**Two component transcriptional regulator, winged helix family (ZMO0257) in Zymomonas mobilis**

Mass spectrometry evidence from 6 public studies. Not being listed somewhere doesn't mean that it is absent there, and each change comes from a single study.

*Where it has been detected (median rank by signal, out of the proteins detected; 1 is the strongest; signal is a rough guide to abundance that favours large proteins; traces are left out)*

• cultured cells: no. 310 of 1500 (6 studies, 260 to 420)

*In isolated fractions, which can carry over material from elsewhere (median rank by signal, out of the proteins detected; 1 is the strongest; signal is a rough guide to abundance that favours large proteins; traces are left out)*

• cultured cells, culture medium: no. 360 of 1200 (1 study)

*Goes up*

• cell pellets of Zymomonas mobilis ZM4 expressing Caulobacter crescentus glycosyl hydrolase GH3 | cellobiose-adapted growth vs glucose growth | 2x (n=3)
• Zymomonas mobilis ZM4 cells grown in rich medium with glucose | aerobic vs anaerobic growth, rich medium, growth phase | 1.6x (n=3)
• Zymomonas mobilis ZM4 cells grown in rich medium with glucose | aerobic vs anaerobic growth, rich medium, stationary phase | 1.5x (n=3)
• anaerobic minimal-medium cultures of Zymomonas mobilis ZM4 grown on glucose | 6 h vs first sample during ammonium-limited shift to N2 fixation | 1.7x (n=3)
• Zymomonas mobilis ZM4 cultures grown anaerobically | 0.1 M isobutanol vs untreated minimal medium | 1.8x (n=4)
• Zymomonas mobilis ZM4 cultures grown anaerobically | 0.15 M isobutanol vs untreated minimal medium | 3.4x (n=4)

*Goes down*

• Zymomonas mobilis ZM4 cultures grown anaerobically | 50% hydrolysate vs minimal medium | 2x (n=3)
• Zymomonas mobilis ZM4 cultures grown anaerobically | 100% hydrolysate vs minimal medium | 2.1x (n=3)